== SM 14:1;O2/24:0 ==

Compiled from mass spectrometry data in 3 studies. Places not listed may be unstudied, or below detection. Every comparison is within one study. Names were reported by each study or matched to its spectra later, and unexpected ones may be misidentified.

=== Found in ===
K562 cells (Homo sapiens)  1 study
blood plasma (Homo sapiens)  1 study
kidney (Mus musculus)  1 study